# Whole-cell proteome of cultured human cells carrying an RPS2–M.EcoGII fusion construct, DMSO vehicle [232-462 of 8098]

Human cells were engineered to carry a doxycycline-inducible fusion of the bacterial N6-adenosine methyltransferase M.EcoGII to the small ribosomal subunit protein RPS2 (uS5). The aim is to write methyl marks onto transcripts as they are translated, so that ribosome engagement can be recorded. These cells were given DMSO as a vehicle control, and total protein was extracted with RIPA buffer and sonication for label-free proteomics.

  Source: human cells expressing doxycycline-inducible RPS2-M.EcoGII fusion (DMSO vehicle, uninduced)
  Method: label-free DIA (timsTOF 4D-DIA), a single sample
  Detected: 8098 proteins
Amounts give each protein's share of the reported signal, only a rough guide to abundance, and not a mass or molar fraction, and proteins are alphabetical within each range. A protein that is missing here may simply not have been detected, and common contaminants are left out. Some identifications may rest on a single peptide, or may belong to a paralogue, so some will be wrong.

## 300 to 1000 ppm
{"gene": "AARS1", "description": "Alanine--tRNA ligase, cytoplasmic"}
{"gene": "ABCE1", "description": "ATP-binding cassette sub-family E member 1"}
{"gene": "ABCF1", "description": "ATP-binding cassette sub-family F member 1"}
{"gene": "ACADM", "description": "Medium-chain specific acyl-CoA dehydrogenase, mitochondrial"}
{"gene": "ACAT1", "description": "Acetyl-CoA acetyltransferase, mitochondrial"}
{"gene": "ACP1", "description": "Low molecular weight phosphotyrosine protein phosphatase"}
{"gene": "ACTN4", "description": "Alpha-actinin-4"}
{"gene": "ACTR2", "description": "Actin-related protein 2"}
{"gene": "AIFM1", "description": "Apoptosis-inducing factor 1, mitochondrial"}
{"gene": "AKR1A1", "description": "Aldo-keto reductase family 1 member A1"}
{"gene": "AKR1B1", "description": "Aldo-keto reductase family 1 member B1"}
{"gene": "ALDH18A1", "description": "Delta-1-pyrroline-5-carboxylate synthase"}
{"gene": "ALDH9A1", "description": "4-trimethylaminobutyraldehyde dehydrogenase"}
{"gene": "ANXA6", "description": "Annexin A6"}
{"gene": "APEX1", "description": "DNA repair nuclease/redox regulator APEX1"}
{"gene": "API5", "description": "Apoptosis inhibitor 5"}
{"gene": "APRT", "description": "Adenine phosphoribosyltransferase"}
{"gene": "ATIC", "description": "Bifunctional purine biosynthesis protein ATIC"}
{"gene": "ATP1A1", "description": "Sodium/potassium-transporting ATPase subunit alpha-1"}
{"gene": "ATP1B3", "description": "Sodium/potassium-transporting ATPase subunit beta-3"}
{"gene": "ATP5F1C", "description": "ATP synthase F(1) complex subunit gamma, mitochondrial"}
{"gene": "ATP5MG", "description": "ATP synthase F(0) complex subunit g, mitochondrial"}
{"gene": "ATP5MK", "description": "ATP synthase F(0) complex subunit k, mitochondrial"}
{"gene": "ATP5PO", "description": "ATP synthase peripheral stalk subunit OSCP, mitochondrial"}
{"gene": "CA2", "description": "Carbonic anhydrase 2"}
{"gene": "CAD", "description": "Multifunctional protein CAD"}
{"gene": "CALR", "description": "Calreticulin"}
{"gene": "CAND1", "description": "Cullin-associated NEDD8-dissociated protein 1"}
{"gene": "CAP2/CAP1", "description": "Adenylyl cyclase-associated protein 2"}
{"gene": "CAPRIN1", "description": "Caprin-1"}
{"gene": "CAPZA1/CAPZA2", "description": "F-actin-capping protein subunit alpha-1"}
{"gene": "CAPZB", "description": "F-actin-capping protein subunit beta"}
{"gene": "CBR1", "description": "Carbonyl reductase [NADPH] 1"}
{"gene": "CDC37", "description": "Hsp90 co-chaperone Cdc37"}
{"gene": "CDK1", "description": "Cyclin-dependent kinase 1"}
{"gene": "CDK4", "description": "Cyclin-dependent kinase 4"}
{"gene": "CFL2", "description": "Cofilin-2"}
{"gene": "CHORDC1", "description": "Cysteine and histidine-rich domain-containing protein 1"}
{"gene": "CKMT1A", "description": "Creatine kinase U-type, mitochondrial"}
{"gene": "CLTCL1/CLTC", "description": "Clathrin heavy chain 2"}
{"gene": "COPA", "description": "Coatomer subunit alpha"}
{"gene": "COPB2", "description": "Coatomer subunit beta'"}
{"gene": "CPNE3", "description": "Copine-3"}
{"gene": "CSDE1", "description": "Cold shock domain-containing protein E1"}
{"gene": "CYCS", "description": "Cytochrome c"}
{"gene": "DDB1", "description": "DNA damage-binding protein 1"}
{"gene": "DDX1", "description": "ATP-dependent RNA helicase DDX1"}
{"gene": "DDX17", "description": "Probable ATP-dependent RNA helicase DDX17"}
{"gene": "DDX39B", "description": "Spliceosome RNA helicase DDX39B"}
{"gene": "DEK", "description": "Protein DEK"}
{"gene": "DHX15", "description": "ATP-dependent RNA helicase DHX15"}
{"gene": "DKC1", "description": "H/ACA ribonucleoprotein complex subunit DKC1"}
{"gene": "DLAT", "description": "Dihydrolipoyllysine-residue acetyltransferase component of pyruvate dehydrogenase complex, mitochondrial"}
{"gene": "DNAJA1", "description": "DnaJ homolog subfamily A member 1"}
{"gene": "DRAP1", "description": "Dr1-associated corepressor"}
{"gene": "DSTN", "description": "Destrin"}
{"gene": "DYNLL1/DYNLL2", "description": "Dynein light chain 1, cytoplasmic"}
{"gene": "EBP", "description": "3-beta-hydroxysteroid-Delta(8),Delta(7)-isomerase"}
{"gene": "EDF1", "description": "Endothelial differentiation-related factor 1"}
{"gene": "EEF1A1/EEF1A1P5", "description": "Elongation factor 1-alpha 1"}
{"gene": "EFTUD2", "description": "116 kDa U5 small nuclear ribonucleoprotein component"}
{"gene": "EIF1AX", "description": "Eukaryotic translation initiation factor 1A, X-chromosomal"}
{"gene": "EIF3A", "description": "Eukaryotic translation initiation factor 3 subunit A"}
{"gene": "EIF3C/EIF3CL", "description": "Eukaryotic translation initiation factor 3 subunit C"}
{"gene": "EIF3G", "description": "Eukaryotic translation initiation factor 3 subunit G"}
{"gene": "EIF3I", "description": "Eukaryotic translation initiation factor 3 subunit I"}
{"gene": "EIF3K", "description": "Eukaryotic translation initiation factor 3 subunit K"}
{"gene": "EIF4B", "description": "Eukaryotic translation initiation factor 4B"}
{"gene": "EIF4G1", "description": "Eukaryotic translation initiation factor 4 gamma 1"}
{"gene": "EIF5B", "description": "Eukaryotic translation initiation factor 5B"}
{"gene": "ENAH", "description": "Protein enabled homolog"}
{"gene": "EPRS1", "description": "Bifunctional glutamate/proline--tRNA ligase"}
{"gene": "ETFB", "description": "Electron transfer flavoprotein subunit beta"}
{"gene": "EWSR1", "description": "RNA-binding protein EWS"}
{"gene": "FBL", "description": "rRNA 2'-O-methyltransferase fibrillarin"}
{"gene": "FH", "description": "Fumarate hydratase, mitochondrial"}
{"gene": "FUBP3", "description": "Far upstream element-binding protein 3"}
{"gene": "FUS", "description": "RNA-binding protein FUS"}
{"gene": "G3BP1", "description": "Ras GTPase-activating protein-binding protein 1"}
{"gene": "GABARAPL1/GABARAP/GABARAPL2", "description": "Gamma-aminobutyric acid receptor-associated protein-like 1"}
{"gene": "GART", "description": "Trifunctional purine biosynthetic protein adenosine-3"}
{"gene": "GCN1", "description": "Stalled ribosome sensor GCN1"}
{"gene": "GLUD1/GLUD2", "description": "Glutamate dehydrogenase 1, mitochondrial"}
{"gene": "GNAS", "description": "Guanine nucleotide-binding protein G(s) subunit alpha isoforms XLas"}
{"gene": "GNB2", "description": "Guanine nucleotide-binding protein G(I)/G(S)/G(T) subunit beta-2"}
{"gene": "GOT1", "description": "Aspartate aminotransferase, cytoplasmic"}
{"gene": "GOT2", "description": "Aspartate aminotransferase, mitochondrial"}
{"gene": "GSTO1", "description": "Glutathione S-transferase omega-1"}
{"gene": "GSTP1", "description": "Glutathione S-transferase P"}
{"gene": "H1-10", "description": "Histone H1.10"}
{"gene": "HADHA", "description": "Trifunctional enzyme subunit alpha, mitochondrial"}
{"gene": "HADHB", "description": "Trifunctional enzyme subunit beta, mitochondrial"}
{"gene": "HARS1/HARS2", "description": "Histidine--tRNA ligase, cytoplasmic"}
{"gene": "HAT1", "description": "Histone acetyltransferase type B catalytic subunit"}
{"gene": "HCFC1", "description": "Host cell factor 1"}
{"gene": "HM13", "description": "Signal peptide peptidase"}
{"gene": "HMGB2", "description": "High mobility group protein B2"}
{"gene": "HNRNPA0", "description": "Heterogeneous nuclear ribonucleoprotein A0"}
{"gene": "HNRNPH3", "description": "Heterogeneous nuclear ribonucleoprotein H3"}
{"gene": "HNRNPL", "description": "Heterogeneous nuclear ribonucleoprotein L"}
{"gene": "HPRT1", "description": "Hypoxanthine-guanine phosphoribosyltransferase"}
{"gene": "HSD17B10", "description": "3-hydroxyacyl-CoA dehydrogenase type-2"}
{"gene": "HSP90AB2P", "description": "Putative heat shock protein HSP 90-beta 2"}
{"gene": "HSPE1", "description": "10 kDa heat shock protein, mitochondrial"}
{"gene": "HSPH1", "description": "Heat shock protein 105 kDa"}
{"gene": "HYOU1", "description": "Hypoxia up-regulated protein 1"}
{"gene": "IARS1", "description": "Isoleucine--tRNA ligase, cytoplasmic"}
{"gene": "IDH1", "description": "Isocitrate dehydrogenase [NADP] cytoplasmic"}
{"gene": "IGF2BP1", "description": "Insulin-like growth factor 2 mRNA-binding protein 1"}
{"gene": "IPO4", "description": "Importin-4"}
{"gene": "IPO5", "description": "Importin-5"}
{"gene": "KATNAL2", "description": "Katanin p60 ATPase-containing subunit A-like 2"}
{"gene": "KHDRBS1/KHDRBS3/KHDRBS2", "description": "KH domain-containing, RNA-binding, signal transduction-associated protein 1"}
{"gene": "KPNB1", "description": "Importin subunit beta-1"}
{"gene": "KRT18", "description": "Keratin, type I cytoskeletal 18"}
{"gene": "LAMP2", "description": "Lysosome-associated membrane glycoprotein 2"}
{"gene": "LARS1", "description": "Leucine--tRNA ligase, cytoplasmic"}
{"gene": "LBR", "description": "Delta(14)-sterol reductase LBR"}
{"gene": "LMNA", "description": "Prelamin-A/C"}
{"gene": "LMNB2", "description": "Lamin-B2"}
{"gene": "LRRC59", "description": "Leucine-rich repeat-containing protein 59"}
{"gene": "LUC7L2", "description": "Putative RNA-binding protein Luc7-like 2"}
{"gene": "MAD2L1", "description": "Mitotic spindle assembly checkpoint protein MAD2A"}
{"gene": "MATR3", "description": "Matrin-3"}
{"gene": "MCM2", "description": "DNA replication licensing factor MCM2"}
{"gene": "MCM5", "description": "DNA replication licensing factor MCM5"}
{"gene": "MCM7", "description": "DNA replication licensing factor MCM7"}
{"gene": "MYH10/MYH14", "description": "Myosin-10"}
{"gene": "MYH9", "description": "Myosin-9"}
{"gene": "MYL9/MYL12A/MYL12B", "description": "Myosin regulatory light polypeptide 9"}
{"gene": "NACA", "description": "Nascent polypeptide-associated complex subunit alpha, muscle-specific form"}
{"gene": "NAMPT", "description": "Nicotinamide phosphoribosyltransferase"}
{"gene": "NCSTN", "description": "Nicastrin"}
{"gene": "NPEPPSL1/NPEPPS", "description": "Puromycin-sensitive aminopeptidase-like protein"}
{"gene": "NPM1", "description": "Nucleophosmin"}
{"gene": "NUCKS1", "description": "Nuclear ubiquitous casein and cyclin-dependent kinase substrate 1"}
{"gene": "OTUB1", "description": "Ubiquitin thioesterase OTUB1"}
{"gene": "PCNA", "description": "Proliferating cell nuclear antigen"}
{"gene": "PDCD6IP", "description": "Programmed cell death 6-interacting protein"}
{"gene": "PDHA1/PDHA2", "description": "Pyruvate dehydrogenase E1 component subunit alpha, somatic form, mitochondrial"}
{"gene": "PDIA6", "description": "Protein disulfide-isomerase A6"}
{"gene": "PFAS", "description": "Phosphoribosylformylglycinamidine synthase"}
{"gene": "PGAM1", "description": "Phosphoglycerate mutase 1"}
{"gene": "PGAM5", "description": "Serine/threonine-protein phosphatase PGAM5, mitochondrial"}
{"gene": "PGK1", "description": "Phosphoglycerate kinase 1"}
{"gene": "PGM1", "description": "Phosphoglucomutase-1"}
{"gene": "PHB2", "description": "Prohibitin-2"}
{"gene": "PIN4", "description": "Peptidyl-prolyl cis-trans isomerase NIMA-interacting 4"}
{"gene": "PPA1", "description": "Inorganic pyrophosphatase"}
{"gene": "PPP1CC/PPP1CA/PPP1CB", "description": "Serine/threonine-protein phosphatase PP1-gamma catalytic subunit"}
{"gene": "PPP2R1A", "description": "Serine/threonine-protein phosphatase 2A 65 kDa regulatory subunit A alpha isoform"}
{"gene": "PRKDC", "description": "DNA-dependent protein kinase catalytic subunit"}
{"gene": "PRMT1", "description": "Protein arginine N-methyltransferase 1"}
{"gene": "PRMT5", "description": "Protein arginine N-methyltransferase 5"}
{"gene": "PRPS1L1/PRPS2/PRPS1", "description": "Ribose-phosphate pyrophosphokinase 3"}
{"gene": "PSMB2", "description": "Proteasome subunit beta type-2"}
{"gene": "PSMB4", "description": "Proteasome subunit beta type-4"}
{"gene": "PSMC2", "description": "26S proteasome regulatory subunit 7"}
{"gene": "PSMC4", "description": "26S proteasome regulatory subunit 6B"}
{"gene": "PSMC6", "description": "26S proteasome regulatory subunit 10B"}
{"gene": "PSMD1", "description": "26S proteasome non-ATPase regulatory subunit 1"}
{"gene": "PSMD11", "description": "26S proteasome non-ATPase regulatory subunit 11"}
{"gene": "PTBP1/PTBP3", "description": "Polypyrimidine tract-binding protein 1"}
{"gene": "PTGES3", "description": "Prostaglandin E synthase 3"}
{"gene": "RAB11A/RAB11B", "description": "Ras-related protein Rab-11A"}
{"gene": "RAB33B", "description": "Ras-related protein Rab-33B"}
{"gene": "RAB7A", "description": "Ras-related protein Rab-7a"}
{"gene": "RARS1", "description": "Arginine--tRNA ligase, cytoplasmic"}
{"gene": "RBM8A", "description": "RNA-binding protein 8A"}
{"gene": "RECQL", "description": "ATP-dependent DNA helicase Q1"}
{"gene": "RNPEP", "description": "Aminopeptidase B"}
{"gene": "RPL14", "description": "Large ribosomal subunit protein eL14"}
{"gene": "RPL19", "description": "Large ribosomal subunit protein eL19"}
{"gene": "RPL3", "description": "Large ribosomal subunit protein uL3"}
{"gene": "RPL32", "description": "Large ribosomal subunit protein eL32"}
{"gene": "RPL34", "description": "Large ribosomal subunit protein eL34"}
{"gene": "RPL35A", "description": "Large ribosomal subunit protein eL33"}
{"gene": "RPL37A/RPL37AP8", "description": "Large ribosomal subunit protein eL43"}
{"gene": "RPL5", "description": "Large ribosomal subunit protein uL18"}
{"gene": "RPL9", "description": "Large ribosomal subunit protein uL6"}
{"gene": "RPN2", "description": "Dolichyl-diphosphooligosaccharide--protein glycosyltransferase subunit 2"}
{"gene": "RPS15", "description": "Small ribosomal subunit protein uS19"}
{"gene": "RPS17", "description": "Small ribosomal subunit protein eS17"}
{"gene": "RPS21", "description": "Small ribosomal subunit protein eS21"}
{"gene": "RPS23", "description": "Small ribosomal subunit protein uS12"}
{"gene": "RPS27L", "description": "Ribosomal protein eS27-like"}
{"gene": "RPS29", "description": "Small ribosomal subunit protein uS14"}
{"gene": "RPS9", "description": "Small ribosomal subunit protein uS4"}
{"gene": "RRM2", "description": "Ribonucleoside-diphosphate reductase subunit M2"}
{"gene": "SARNP", "description": "SAP domain-containing ribonucleoprotein"}
{"gene": "SEC31A", "description": "Protein transport protein Sec31A"}
{"gene": "SETSIP/SET", "description": "Protein SETSIP"}
{"gene": "SF3B1", "description": "Splicing factor 3B subunit 1"}
{"gene": "SF3B2", "description": "Splicing factor 3B subunit 2"}
{"gene": "SF3B3", "description": "Splicing factor 3B subunit 3"}
{"gene": "SFXN1", "description": "Sideroflexin-1"}
{"gene": "SH3GL2/SH3GL1", "description": "Endophilin-A1"}
{"gene": "SLC1A5", "description": "Neutral amino acid transporter B(0)"}
{"gene": "SLIRP", "description": "SRA stem-loop-interacting RNA-binding protein, mitochondrial"}
{"gene": "SNRNP70", "description": "U1 small nuclear ribonucleoprotein 70 kDa"}
{"gene": "SNRPB", "description": "Small nuclear ribonucleoprotein-associated proteins B and B'"}
{"gene": "SNRPD1", "description": "Small nuclear ribonucleoprotein Sm D1"}
{"gene": "SNRPD3", "description": "Small nuclear ribonucleoprotein Sm D3"}
{"gene": "SRSF11", "description": "Serine/arginine-rich splicing factor 11"}
{"gene": "SRSF9", "description": "Serine/arginine-rich splicing factor 9"}
{"gene": "ST13/ST13P5", "description": "Hsc70-interacting protein"}
{"gene": "STMN1", "description": "Stathmin"}
{"gene": "STT3A", "description": "Dolichyl-diphosphooligosaccharide--protein glycosyltransferase subunit STT3A"}
{"gene": "SUB1", "description": "Activated RNA polymerase II transcriptional coactivator p15"}
{"gene": "SURF4", "description": "Surfeit locus protein 4"}
{"gene": "SYNCRIP", "description": "Heterogeneous nuclear ribonucleoprotein Q"}
{"gene": "TALDO1", "description": "Transaldolase"}
{"gene": "TMA7/TMA7B", "description": "Translation machinery-associated protein 7"}
{"gene": "TMEM33", "description": "Transmembrane protein 33"}
{"gene": "TOMM20", "description": "Mitochondrial import receptor subunit TOM20 homolog"}
{"gene": "TRAP1", "description": "Heat shock protein 75 kDa, mitochondrial"}
{"gene": "U2AF1/U2AF1L4", "description": "Splicing factor U2AF 35 kDa subunit"}
{"gene": "UBE2E2/UBE2E3/UBE2E1", "description": "Ubiquitin-conjugating enzyme E2 E2"}
{"gene": "UBE2M", "description": "NEDD8-conjugating enzyme Ubc12"}
{"gene": "UBE2V1", "description": "Ubiquitin-conjugating enzyme E2 variant 1"}
{"gene": "UPF1", "description": "Regulator of nonsense transcripts 1"}
{"gene": "USP5", "description": "Ubiquitin carboxyl-terminal hydrolase 5"}
{"gene": "VARS1", "description": "Valine--tRNA ligase"}
{"gene": "VDAC2", "description": "Non-selective voltage-gated ion channel VDAC2"}
{"gene": "VPS35", "description": "Vacuolar protein sorting-associated protein 35"}
{"gene": "WDR1", "description": "WD repeat-containing protein 1"}
{"gene": "XRCC5", "description": "X-ray repair cross-complementing protein 5"}
{"gene": "XRCC6", "description": "X-ray repair cross-complementing protein 6"}
{"gene": "YARS1", "description": "Tyrosine--tRNA ligase, cytoplasmic"}
{"gene": "YWHAB", "description": "14-3-3 protein beta/alpha"}
{"gene": "YWHAG", "description": "14-3-3 protein gamma"}